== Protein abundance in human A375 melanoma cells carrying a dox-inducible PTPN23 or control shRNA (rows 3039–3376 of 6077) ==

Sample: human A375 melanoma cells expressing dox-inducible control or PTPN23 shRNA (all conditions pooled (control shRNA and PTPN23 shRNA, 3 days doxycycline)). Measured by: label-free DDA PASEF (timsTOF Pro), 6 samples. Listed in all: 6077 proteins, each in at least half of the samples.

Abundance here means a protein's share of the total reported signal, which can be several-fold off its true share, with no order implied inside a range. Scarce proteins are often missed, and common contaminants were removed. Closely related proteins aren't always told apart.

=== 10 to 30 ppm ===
{"Gene": "AAGAB", "Protein name": "Alpha- and gamma-adaptin-binding protein p34"}
{"Gene": "AAR2", "Protein name": "Protein AAR2 homolog"}
{"Gene": "ABCB6", "Protein name": "ATP-binding cassette sub-family B member 6"}
{"Gene": "ABCB7", "Protein name": "Iron-sulfur clusters transporter ABCB7, mitochondrial"}
{"Gene": "ABHD12", "Protein name": "Lysophosphatidylserine lipase ABHD12"}
{"Gene": "ABT1", "Protein name": "Activator of basal transcription 1"}
{"Gene": "ACOX1", "Protein name": "Peroxisomal acyl-coenzyme A oxidase 1"}
{"Gene": "ADISSP", "Protein name": "Adipose-secreted signaling protein"}
{"Gene": "AFAP1", "Protein name": "Actin filament-associated protein 1"}
{"Gene": "AFG2A", "Protein name": "ATPase family gene 2 protein homolog A"}
{"Gene": "AJUBA", "Protein name": "LIM domain-containing protein ajuba"}
{"Gene": "AKAP1", "Protein name": "A-kinase anchor protein 1, mitochondrial"}
{"Gene": "AKAP17A", "Protein name": "A-kinase anchor protein 17A"}
{"Gene": "AKAP9", "Protein name": "A-kinase anchor protein 9"}
{"Gene": "AKR1C3", "Protein name": "Aldo-keto reductase family 1 member C3"}
{"Gene": "AKT2", "Protein name": "RAC-beta serine/threonine-protein kinase"}
{"Gene": "ALAD", "Protein name": "Delta-aminolevulinic acid dehydratase"}
{"Gene": "AP1S1", "Protein name": "AP-1 complex subunit sigma-1A"}
{"Gene": "APOO", "Protein name": "MICOS complex subunit MIC26"}
{"Gene": "ARFGEF1", "Protein name": "Brefeldin A-inhibited guanine nucleotide-exchange protein 1"}
{"Gene": "ARFIP2", "Protein name": "Arfaptin-2"}
{"Gene": "ARHGAP12", "Protein name": "Rho GTPase-activating protein 12"}
{"Gene": "ARHGAP35", "Protein name": "Rho GTPase-activating protein 35"}
{"Gene": "ARID4B", "Protein name": "AT-rich interactive domain-containing protein 4B"}
{"Gene": "ASF1A", "Protein name": "Histone chaperone ASF1A"}
{"Gene": "ATAD2", "Protein name": "ATPase family AAA domain-containing protein 2"}
{"Gene": "ATAD5", "Protein name": "ATPase family AAA domain-containing protein 5"}
{"Gene": "ATP5F1EP2", "Protein name": "ATP synthase subunit epsilon-like protein, mitochondrial"}
{"Gene": "ATP6V0A1", "Protein name": "V-type proton ATPase 116 kDa subunit a 1"}
{"Gene": "ATXN2", "Protein name": "Ataxin-2"}
{"Gene": "AXL", "Protein name": "Tyrosine-protein kinase receptor UFO"}
{"Gene": "BCAP29", "Protein name": "B-cell receptor-associated protein 29"}
{"Gene": "BCL10", "Protein name": "B-cell lymphoma/leukemia 10"}
{"Gene": "BRI3BP", "Protein name": "BRI3-binding protein"}
{"Gene": "BRK1", "Protein name": "Protein BRICK1"}
{"Gene": "C8orf33", "Protein name": "UPF0488 protein C8orf33"}
{"Gene": "CASP2", "Protein name": "Caspase-2"}
{"Gene": "CC2D1B", "Protein name": "Coiled-coil and C2 domain-containing protein 1B"}
{"Gene": "CCDC9B", "Protein name": "Coiled-coil domain-containing protein 9B"}
{"Gene": "CCNK", "Protein name": "Cyclin-K"}
{"Gene": "CCNT1", "Protein name": "Cyclin-T1"}
{"Gene": "CD320", "Protein name": "CD320 antigen"}
{"Gene": "CD47", "Protein name": "Leukocyte surface antigen CD47"}
{"Gene": "CDC34", "Protein name": "Ubiquitin-conjugating enzyme E2 R1"}
{"Gene": "CENPH", "Protein name": "Centromere protein H"}
{"Gene": "CEP55", "Protein name": "Centrosomal protein of 55 kDa"}
{"Gene": "CETN2", "Protein name": "Centrin-2"}
{"Gene": "CFAP298", "Protein name": "Cilia- and flagella-associated protein 298"}
{"Gene": "CHD1L", "Protein name": "Chromodomain-helicase-DNA-binding protein 1-like"}
{"Gene": "CHEK1", "Protein name": "Serine/threonine-protein kinase Chk1"}
{"Gene": "CHLSN", "Protein name": "Protein cholesin"}
{"Gene": "CHM", "Protein name": "Rab proteins geranylgeranyltransferase component A 1"}
{"Gene": "CHMP1B", "Protein name": "Charged multivesicular body protein 1b"}
{"Gene": "CHMP2B", "Protein name": "Charged multivesicular body protein 2b"}
{"Gene": "CHMP4A", "Protein name": "Charged multivesicular body protein 4a"}
{"Gene": "CHMP5", "Protein name": "Charged multivesicular body protein 5"}
{"Gene": "CIRBP", "Protein name": "Cold-inducible RNA-binding protein"}
{"Gene": "CLASP2", "Protein name": "CLIP-associating protein 2"}
{"Gene": "CMSS1", "Protein name": "Protein CMSS1"}
{"Gene": "CNOT3", "Protein name": "CCR4-NOT transcription complex subunit 3"}
{"Gene": "COG1", "Protein name": "Conserved oligomeric Golgi complex subunit 1"}
{"Gene": "COG2", "Protein name": "Conserved oligomeric Golgi complex subunit 2"}
{"Gene": "COG8", "Protein name": "Conserved oligomeric Golgi complex subunit 8"}
{"Gene": "COIL", "Protein name": "Coilin"}
{"Gene": "COMMD3", "Protein name": "COMM domain-containing protein 3"}
{"Gene": "COMMD8", "Protein name": "COMM domain-containing protein 8"}
{"Gene": "COQ5", "Protein name": "2-methoxy-6-polyprenyl-1,4-benzoquinol methylase, mitochondrial"}
{"Gene": "COQ9", "Protein name": "Ubiquinone biosynthesis protein COQ9, mitochondrial"}
{"Gene": "COX20", "Protein name": "Cytochrome c oxidase assembly protein COX20, mitochondrial"}
{"Gene": "COX6A1", "Protein name": "Cytochrome c oxidase subunit 6A1, mitochondrial"}
{"Gene": "COX7B", "Protein name": "Cytochrome c oxidase subunit 7B, mitochondrial"}
{"Gene": "CREB1", "Protein name": "Cyclic AMP-responsive element-binding protein 1"}
{"Gene": "CREG1", "Protein name": "Protein CREG1"}
{"Gene": "CRTC2", "Protein name": "CREB-regulated transcription coactivator 2"}
{"Gene": "CTSA", "Protein name": "Lysosomal protective protein"}
{"Gene": "CUX1", "Protein name": "Homeobox protein cut-like 1"}
{"Gene": "DAD1", "Protein name": "Dolichyl-diphosphooligosaccharide--protein glycosyltransferase subunit DAD1"}
{"Gene": "DCAF7", "Protein name": "DDB1- and CUL4-associated factor 7"}
{"Gene": "DDI2", "Protein name": "Protein DDI1 homolog 2"}
{"Gene": "DHCR24", "Protein name": "Delta(24)-sterol reductase"}
{"Gene": "DHPS", "Protein name": "Deoxyhypusine synthase"}
{"Gene": "DNPEP", "Protein name": "Aspartyl aminopeptidase"}
{"Gene": "DPH1", "Protein name": "2-(3-amino-3-carboxypropyl)histidine synthase subunit 1"}
{"Gene": "DST", "Protein name": "Dystonin"}
{"Gene": "DXO", "Protein name": "Decapping and exoribonuclease protein"}
{"Gene": "EIF4EBP1", "Protein name": "Eukaryotic translation initiation factor 4E-binding protein 1"}
{"Gene": "EIPR1", "Protein name": "EARP and GARP complex-interacting protein 1"}
{"Gene": "ELL", "Protein name": "RNA polymerase II elongation factor ELL"}
{"Gene": "EMC3", "Protein name": "ER membrane protein complex subunit 3"}
{"Gene": "EMC7", "Protein name": "Endoplasmic reticulum membrane protein complex subunit 7"}
{"Gene": "EMC8", "Protein name": "ER membrane protein complex subunit 8"}
{"Gene": "EP400", "Protein name": "E1A-binding protein p400"}
{"Gene": "EPS8", "Protein name": "Epidermal growth factor receptor kinase substrate 8"}
{"Gene": "ERI1", "Protein name": "3'-5' exoribonuclease 1"}
{"Gene": "ERLEC1", "Protein name": "Endoplasmic reticulum lectin 1"}
{"Gene": "EXOC1", "Protein name": "Exocyst complex component 1"}
{"Gene": "EXOSC1", "Protein name": "Exosome complex component CSL4"}
{"Gene": "FADS1", "Protein name": "Acyl-CoA (8-3)-desaturase"}
{"Gene": "FAH", "Protein name": "Fumarylacetoacetase"}
{"Gene": "FAM114A2", "Protein name": "Protein FAM114A2"}
{"Gene": "FAM136A", "Protein name": "Protein FAM136A"}
{"Gene": "FAM32A", "Protein name": "Protein FAM32A"}
{"Gene": "FKBP8", "Protein name": "Peptidyl-prolyl cis-trans isomerase FKBP8"}
{"Gene": "FNDC3A", "Protein name": "Fibronectin type-III domain-containing protein 3A"}
{"Gene": "GABARAPL2", "Protein name": "Gamma-aminobutyric acid receptor-associated protein-like 2"}
{"Gene": "GATAD2B", "Protein name": "Transcriptional repressor p66-beta"}
{"Gene": "GCDH", "Protein name": "Glutaryl-CoA dehydrogenase, mitochondrial"}
{"Gene": "GCSH", "Protein name": "Glycine cleavage system H protein, mitochondrial"}
{"Gene": "GEMIN2", "Protein name": "Gem-associated protein 2"}
{"Gene": "GET4", "Protein name": "Golgi to ER traffic protein 4 homolog"}
{"Gene": "GLT8D1", "Protein name": "Glycosyltransferase 8 domain-containing protein 1"}
{"Gene": "GLYR1", "Protein name": "Cytokine-like nuclear factor N-PAC"}
{"Gene": "GMPPB", "Protein name": "Mannose-1-phosphate guanylyltransferase catalytic subunit beta"}
{"Gene": "GNAO1", "Protein name": "Guanine nucleotide-binding protein G(o) subunit alpha"}
{"Gene": "GNG5", "Protein name": "Guanine nucleotide-binding protein G(I)/G(S)/G(O) subunit gamma-5"}
{"Gene": "GNPDA2", "Protein name": "Glucosamine-6-phosphate deaminase 2"}
{"Gene": "GOLPH3", "Protein name": "Golgi phosphoprotein 3"}
{"Gene": "GOPC", "Protein name": "Golgi-associated PDZ and coiled-coil motif-containing protein"}
{"Gene": "GTF2B", "Protein name": "Transcription initiation factor IIB"}
{"Gene": "GTF3C2", "Protein name": "General transcription factor 3C polypeptide 2"}
{"Gene": "GTPBP10", "Protein name": "GTP-binding protein 10"}
{"Gene": "H2AC20", "Protein name": "Histone H2A type 2-C"}
{"Gene": "HARS2", "Protein name": "Histidine--tRNA ligase, mitochondrial"}
{"Gene": "HMCES", "Protein name": "Abasic site processing protein HMCES"}
{"Gene": "HPF1", "Protein name": "Histone PARylation factor 1"}
{"Gene": "HSD17B11", "Protein name": "Estradiol 17-beta-dehydrogenase 11"}
{"Gene": "HSPA4L", "Protein name": "Heat shock 70 kDa protein 4L"}
{"Gene": "IKBKG", "Protein name": "NF-kappa-B essential modulator"}
{"Gene": "INTS10", "Protein name": "Integrator complex subunit 10"}
{"Gene": "INTS11", "Protein name": "Integrator complex subunit 11"}
{"Gene": "INTS7", "Protein name": "Integrator complex subunit 7"}
{"Gene": "IPO13", "Protein name": "Importin-13"}
{"Gene": "IRF2BPL", "Protein name": "Probable E3 ubiquitin-protein ligase IRF2BPL"}
{"Gene": "ISG20L2", "Protein name": "Interferon-stimulated 20 kDa exonuclease-like 2"}
{"Gene": "ISOC1", "Protein name": "Isochorismatase domain-containing protein 1"}
{"Gene": "ISY1", "Protein name": "Pre-mRNA-splicing factor ISY1 homolog"}
{"Gene": "JUND", "Protein name": "Transcription factor JunD"}
{"Gene": "KCTD3", "Protein name": "BTB/POZ domain-containing protein KCTD3"}
{"Gene": "KIAA1217", "Protein name": "Sickle tail protein homolog"}
{"Gene": "KIF23", "Protein name": "Kinesin-like protein KIF23"}
{"Gene": "KYAT3", "Protein name": "Kynurenine--oxoglutarate transaminase 3"}
{"Gene": "L1RE1", "Protein name": "LINE-1 retrotransposable element ORF1 protein"}
{"Gene": "LAPTM4B", "Protein name": "Lysosomal-associated transmembrane protein 4B"}
{"Gene": "LARP7", "Protein name": "La-related protein 7"}
{"Gene": "LIG4", "Protein name": "DNA ligase 4"}
{"Gene": "LIMS1", "Protein name": "LIM and senescent cell antigen-like-containing domain protein 1"}
{"Gene": "LPXN", "Protein name": "Leupaxin"}
{"Gene": "LRP1", "Protein name": "Prolow-density lipoprotein receptor-related protein 1"}
{"Gene": "LRRC57", "Protein name": "Leucine-rich repeat-containing protein 57"}
{"Gene": "LYPLAL1", "Protein name": "Lysophospholipase-like protein 1"}
{"Gene": "MACROD1", "Protein name": "ADP-ribose glycohydrolase MACROD1"}
{"Gene": "MAGT1", "Protein name": "Dolichyl-diphosphooligosaccharide--protein glycosyltransferase subunit MAGT1"}
{"Gene": "MAIP1", "Protein name": "m-AAA protease-interacting protein 1, mitochondrial"}
{"Gene": "MALT1", "Protein name": "Mucosa-associated lymphoid tissue lymphoma translocation protein 1"}
{"Gene": "MAN2A1", "Protein name": "Alpha-mannosidase 2"}
{"Gene": "MAPRE3", "Protein name": "Microtubule-associated protein RP/EB family member 3"}
{"Gene": "MARK2", "Protein name": "Serine/threonine-protein kinase MARK2"}
{"Gene": "MCAT", "Protein name": "Malonyl-CoA-acyl carrier protein transacylase, mitochondrial"}
{"Gene": "MDC1", "Protein name": "Mediator of DNA damage checkpoint protein 1"}
{"Gene": "MED14", "Protein name": "Mediator of RNA polymerase II transcription subunit 14"}
{"Gene": "METTL14", "Protein name": "N(6)-adenosine-methyltransferase non-catalytic subunit METTL14"}
{"Gene": "METTL16", "Protein name": "RNA N(6)-adenosine-methyltransferase METTL16"}
{"Gene": "MFAP3", "Protein name": "Microfibril-associated glycoprotein 3"}
{"Gene": "MICALL1", "Protein name": "MICAL-like protein 1"}
{"Gene": "MLF2", "Protein name": "Myeloid leukemia factor 2"}
{"Gene": "MLH1", "Protein name": "DNA mismatch repair protein Mlh1"}
{"Gene": "MNAT1", "Protein name": "CDK-activating kinase assembly factor MAT1"}
{"Gene": "MOSPD2", "Protein name": "Motile sperm domain-containing protein 2"}
{"Gene": "MPHOSPH8", "Protein name": "M-phase phosphoprotein 8"}
{"Gene": "MRFAP1", "Protein name": "MORF4 family-associated protein 1"}
{"Gene": "MRPL15", "Protein name": "Large ribosomal subunit protein uL15m"}
{"Gene": "MRPL44", "Protein name": "Large ribosomal subunit protein mL44"}
{"Gene": "MRPL46", "Protein name": "Large ribosomal subunit protein mL46"}
{"Gene": "MRPS15", "Protein name": "Small ribosomal subunit protein uS15m"}
{"Gene": "MRPS24", "Protein name": "Small ribosomal subunit protein uS3m"}
{"Gene": "MRPS25", "Protein name": "Small ribosomal subunit protein mS25"}
{"Gene": "MRPS28", "Protein name": "Small ribosomal subunit protein bS1m"}
{"Gene": "MRPS5", "Protein name": "Small ribosomal subunit protein uS5m"}
{"Gene": "MRPS6", "Protein name": "Small ribosomal subunit protein bS6m"}
{"Gene": "MSI2", "Protein name": "RNA-binding protein Musashi homolog 2"}
{"Gene": "MSTO1", "Protein name": "Protein misato homolog 1"}
{"Gene": "MTMR6", "Protein name": "Phosphatidylinositol-3,5-bisphosphate 3-phosphatase MTMR6"}
{"Gene": "MTX2", "Protein name": "Metaxin-2"}
{"Gene": "MYO5A", "Protein name": "Unconventional myosin-Va"}
{"Gene": "NAPG", "Protein name": "Gamma-soluble NSF attachment protein"}
{"Gene": "NCBP3", "Protein name": "Nuclear cap-binding protein subunit 3"}
{"Gene": "NDUFA10", "Protein name": "NADH dehydrogenase [ubiquinone] 1 alpha subcomplex subunit 10, mitochondrial"}
{"Gene": "NDUFA2", "Protein name": "NADH dehydrogenase [ubiquinone] 1 alpha subcomplex subunit 2"}
{"Gene": "NDUFA3", "Protein name": "NADH dehydrogenase [ubiquinone] 1 alpha subcomplex subunit 3"}
{"Gene": "NDUFAF2", "Protein name": "NADH dehydrogenase [ubiquinone] 1 alpha subcomplex assembly factor 2"}
{"Gene": "NDUFAF7", "Protein name": "Protein arginine methyltransferase NDUFAF7, mitochondrial"}
{"Gene": "NEFL", "Protein name": "Neurofilament light polypeptide"}
{"Gene": "NFS1", "Protein name": "Cysteine desulfurase"}
{"Gene": "NGFR", "Protein name": "Tumor necrosis factor receptor superfamily member 16"}
{"Gene": "NIPSNAP1", "Protein name": "Protein NipSnap homolog 1"}
{"Gene": "NIT1", "Protein name": "Deaminated glutathione amidase"}
{"Gene": "NMI", "Protein name": "N-myc-interactor"}
{"Gene": "NOA1", "Protein name": "Nitric oxide-associated protein 1"}
{"Gene": "NOL8", "Protein name": "Nucleolar protein 8"}
{"Gene": "NSMCE3", "Protein name": "Non-structural maintenance of chromosomes element 3 homolog"}
{"Gene": "NTMT1", "Protein name": "N-terminal Xaa-Pro-Lys N-methyltransferase 1"}
{"Gene": "NUBP2", "Protein name": "Cytosolic Fe-S cluster assembly factor NUBP2"}
{"Gene": "NUDCD2", "Protein name": "NudC domain-containing protein 2"}
{"Gene": "NUP37", "Protein name": "Nucleoporin Nup37"}
{"Gene": "ODR4", "Protein name": "Protein odr-4 homolog"}
{"Gene": "OSTF1", "Protein name": "Osteoclast-stimulating factor 1"}
{"Gene": "OTUD7B", "Protein name": "OTU domain-containing protein 7B"}
{"Gene": "PAGE2", "Protein name": "P antigen family member 2"}
{"Gene": "PAWR", "Protein name": "PRKC apoptosis WT1 regulator protein"}
{"Gene": "PBXIP1", "Protein name": "Pre-B-cell leukemia transcription factor-interacting protein 1"}
{"Gene": "PCBP3", "Protein name": "Poly(rC)-binding protein 3"}
{"Gene": "PCIF1", "Protein name": "mRNA (2'-O-methyladenosine-N(6)-)-methyltransferase"}
{"Gene": "PCYOX1", "Protein name": "Prenylcysteine oxidase 1"}
{"Gene": "PCYT1A", "Protein name": "Choline-phosphate cytidylyltransferase A"}
{"Gene": "PDCD2", "Protein name": "Programmed cell death protein 2"}
{"Gene": "PEX19", "Protein name": "Peroxisomal biogenesis factor 19"}
{"Gene": "PEX3", "Protein name": "Peroxisomal biogenesis factor 3"}
{"Gene": "PHF14", "Protein name": "PHD finger protein 14"}
{"Gene": "PHLDA1", "Protein name": "Pleckstrin homology-like domain family A member 1"}
{"Gene": "PHLDB2", "Protein name": "Pleckstrin homology-like domain family B member 2"}
{"Gene": "PI4KA", "Protein name": "Phosphatidylinositol 4-kinase alpha"}
{"Gene": "PIGK", "Protein name": "GPI-anchor transamidase"}
{"Gene": "PKN1", "Protein name": "Serine/threonine-protein kinase N1"}
{"Gene": "PLEKHA5", "Protein name": "Pleckstrin homology domain-containing family A member 5"}
{"Gene": "PLIN2", "Protein name": "Perilipin-2"}
{"Gene": "PNKP", "Protein name": "Bifunctional polynucleotide phosphatase/kinase"}
{"Gene": "PNPLA6", "Protein name": "Patatin-like phospholipase domain-containing protein 6"}
{"Gene": "POLD3", "Protein name": "DNA polymerase delta subunit 3"}
{"Gene": "POLR1G", "Protein name": "DNA-directed RNA polymerase I subunit RPA34"}
{"Gene": "POLR2F", "Protein name": "DNA-directed RNA polymerases I, II, and III subunit RPABC2"}
{"Gene": "POLR2J", "Protein name": "DNA-directed RNA polymerase II subunit RPB11-a"}
{"Gene": "PPA2", "Protein name": "Inorganic pyrophosphatase 2, mitochondrial"}
{"Gene": "PPCS", "Protein name": "Phosphopantothenate--cysteine ligase"}
{"Gene": "PPHLN1", "Protein name": "Periphilin-1"}
{"Gene": "PPM1A", "Protein name": "Protein phosphatase 1A"}
{"Gene": "PPP2R5C", "Protein name": "Serine/threonine-protein phosphatase 2A 56 kDa regulatory subunit gamma isoform"}
{"Gene": "PRCP", "Protein name": "Lysosomal Pro-X carboxypeptidase"}
{"Gene": "PRKRA", "Protein name": "Interferon-inducible double-stranded RNA-dependent protein kinase activator A"}
{"Gene": "PROCR", "Protein name": "Endothelial protein C receptor"}
{"Gene": "PRRC1", "Protein name": "Protein PRRC1"}
{"Gene": "PRXL2A", "Protein name": "Peroxiredoxin-like 2A"}
{"Gene": "PTBP3", "Protein name": "Polypyrimidine tract-binding protein 3"}
{"Gene": "PTGFRN", "Protein name": "Prostaglandin F2 receptor negative regulator"}
{"Gene": "PTGR3", "Protein name": "Prostaglandin reductase 3"}
{"Gene": "PTK2", "Protein name": "Focal adhesion kinase 1"}
{"Gene": "PYM1", "Protein name": "Partner of Y14 and mago"}
{"Gene": "PYROXD1", "Protein name": "Pyridine nucleotide-disulfide oxidoreductase domain-containing protein 1"}
{"Gene": "RAB5B", "Protein name": "Ras-related protein Rab-5B"}
{"Gene": "RAB9A", "Protein name": "Ras-related protein Rab-9A"}
{"Gene": "RABEPK", "Protein name": "Rab9 effector protein with kelch motifs"}
{"Gene": "RABGAP1", "Protein name": "Rab GTPase-activating protein 1"}
{"Gene": "RAPGEF6", "Protein name": "Rap guanine nucleotide exchange factor 6"}
{"Gene": "RBM42", "Protein name": "RNA-binding protein 42"}
{"Gene": "RBSN", "Protein name": "Rabenosyn-5"}
{"Gene": "RER1", "Protein name": "Protein RER1"}
{"Gene": "RHOG", "Protein name": "Rho-related GTP-binding protein RhoG"}
{"Gene": "RIN1", "Protein name": "Ras and Rab interactor 1"}
{"Gene": "RINT1", "Protein name": "RAD50-interacting protein 1"}
{"Gene": "RNF213", "Protein name": "E3 ubiquitin-protein ligase RNF213"}
{"Gene": "RNF214", "Protein name": "RING finger protein 214"}
{"Gene": "RPAP1", "Protein name": "RNA polymerase II-associated protein 1"}
{"Gene": "RPL26L1", "Protein name": "Ribosomal protein uL24-like"}
{"Gene": "RPS27L", "Protein name": "Ribosomal protein eS27-like"}
{"Gene": "RSBN1L", "Protein name": "Lysine-specific demethylase RSBN1L"}
{"Gene": "RSF1", "Protein name": "Remodeling and spacing factor 1"}
{"Gene": "S100A2", "Protein name": "Protein S100-A2"}
{"Gene": "SAMHD1", "Protein name": "Deoxynucleoside triphosphate triphosphohydrolase SAMHD1"}
{"Gene": "SAP30BP", "Protein name": "SAP30-binding protein"}
{"Gene": "SARM1", "Protein name": "NAD(+) hydrolase SARM1"}
{"Gene": "SCO1", "Protein name": "Protein SCO1 homolog, mitochondrial"}
{"Gene": "SCPEP1", "Protein name": "Retinoid-inducible serine carboxypeptidase"}
{"Gene": "SDHC", "Protein name": "Succinate dehydrogenase cytochrome b560 subunit, mitochondrial"}
{"Gene": "SEPTIN8", "Protein name": "Septin-8"}
{"Gene": "SERINC1", "Protein name": "Serine incorporator 1"}
{"Gene": "SETD3", "Protein name": "Actin-histidine N-methyltransferase"}
{"Gene": "SH3GLB1", "Protein name": "Endophilin-B1"}
{"Gene": "SH3GLB2", "Protein name": "Endophilin-B2"}
{"Gene": "SLC43A3", "Protein name": "Equilibrative nucleobase transporter 1"}
{"Gene": "SLC4A7", "Protein name": "Sodium bicarbonate cotransporter 3"}
{"Gene": "SLC7A1", "Protein name": "High affinity cationic amino acid transporter 1"}
{"Gene": "SMAP2", "Protein name": "Stromal membrane-associated protein 2"}
{"Gene": "SMNDC1", "Protein name": "Survival of motor neuron-related-splicing factor 30"}
{"Gene": "SMPD4", "Protein name": "Sphingomyelin phosphodiesterase 4"}
{"Gene": "SMYD5", "Protein name": "Protein-lysine N-trimethyltransferase SMYD5"}
{"Gene": "SOAT1", "Protein name": "Sterol O-acyltransferase 1"}
{"Gene": "SP140L", "Protein name": "Nuclear body protein SP140-like protein"}
{"Gene": "SPAST", "Protein name": "Spastin"}
{"Gene": "SPOUT1", "Protein name": "28S rRNA (uridine-N(3))-methyltransferase"}
{"Gene": "SPPL2A", "Protein name": "Signal peptide peptidase-like 2A"}
{"Gene": "SRFBP1", "Protein name": "Serum response factor-binding protein 1"}
{"Gene": "STAG1", "Protein name": "Cohesin subunit SA-1"}
{"Gene": "STEEP1", "Protein name": "STING ER exit protein"}
{"Gene": "STRIP1", "Protein name": "Striatin-interacting protein 1"}
{"Gene": "STRN3", "Protein name": "Striatin-3"}
{"Gene": "SYDE1", "Protein name": "Rho GTPase-activating protein SYDE1"}
{"Gene": "SYNE3", "Protein name": "Nesprin-3"}
{"Gene": "TAF1", "Protein name": "Transcription initiation factor TFIID subunit 1"}
{"Gene": "TAOK1", "Protein name": "Serine/threonine-protein kinase TAO1"}
{"Gene": "TCAF1", "Protein name": "TRPM8 channel-associated factor 1"}
{"Gene": "TDP1", "Protein name": "Tyrosyl-DNA phosphodiesterase 1"}
{"Gene": "TIMM10", "Protein name": "Mitochondrial import inner membrane translocase subunit Tim10"}
{"Gene": "TMEM263", "Protein name": "Transmembrane protein 263"}
{"Gene": "TMTC3", "Protein name": "Protein O-mannosyl-transferase TMTC3"}
{"Gene": "TNRC6B", "Protein name": "Trinucleotide repeat-containing gene 6B protein"}
{"Gene": "TOM1L2", "Protein name": "TOM1-like protein 2"}
{"Gene": "TRAF2", "Protein name": "TNF receptor-associated factor 2"}
{"Gene": "TRAM1", "Protein name": "Translocating chain-associated membrane protein 1"}
{"Gene": "TRIP10", "Protein name": "Cdc42-interacting protein 4"}
{"Gene": "TRIP4", "Protein name": "Activating signal cointegrator 1"}
{"Gene": "TRIR", "Protein name": "Telomerase RNA component interacting RNase"}
{"Gene": "TRMT2A", "Protein name": "tRNA (uracil-5-)-methyltransferase homolog A"}
{"Gene": "TRPV2", "Protein name": "Transient receptor potential cation channel subfamily V member 2"}
{"Gene": "TTC27", "Protein name": "Tetratricopeptide repeat protein 27"}
{"Gene": "UBASH3B", "Protein name": "Ubiquitin-associated and SH3 domain-containing protein B"}
{"Gene": "UBL4A", "Protein name": "Ubiquitin-like protein 4A"}
{"Gene": "UBQLN2", "Protein name": "Ubiquilin-2"}
{"Gene": "UBR2", "Protein name": "E3 ubiquitin-protein ligase UBR2"}
{"Gene": "UBXN7", "Protein name": "UBX domain-containing protein 7"}
{"Gene": "UNG", "Protein name": "Uracil-DNA glycosylase"}
{"Gene": "USP22", "Protein name": "Ubiquitin carboxyl-terminal hydrolase 22"}
{"Gene": "USP34", "Protein name": "Ubiquitin carboxyl-terminal hydrolase 34"}
{"Gene": "VAMP8", "Protein name": "Vesicle-associated membrane protein 8"}
{"Gene": "VPS13C", "Protein name": "Intermembrane lipid transfer protein VPS13C"}
{"Gene": "VPS18", "Protein name": "Vacuolar protein sorting-associated protein 18 homolog"}
{"Gene": "WDR55", "Protein name": "WD repeat-containing protein 55"}
{"Gene": "XPC", "Protein name": "DNA repair protein complementing XP-C cells"}
{"Gene": "XPO4", "Protein name": "Exportin-4"}
{"Gene": "YIPF4", "Protein name": "Protein YIPF4"}
{"Gene": "YTHDC2", "Protein name": "3'-5' RNA helicase YTHDC2"}
{"Gene": "YY1", "Protein name": "Transcriptional repressor protein YY1"}
{"Gene": "ZBTB8OS", "Protein name": "Protein archease"}
{"Gene": "ZCCHC8", "Protein name": "Zinc finger CCHC domain-containing protein 8"}
{"Gene": "ZFAND1", "Protein name": "AN1-type zinc finger protein 1"}
{"Gene": "ZNF148", "Protein name": "Zinc finger protein 148"}
{"Gene": "ZNF384", "Protein name": "Zinc finger protein 384"}
{"Gene": "ZNF593", "Protein name": "Zinc finger protein 593"}
{"Gene": "ZNF830", "Protein name": "Zinc finger protein 830"}
{"Gene": "ZNHIT2", "Protein name": "Zinc finger HIT domain-containing protein 2"}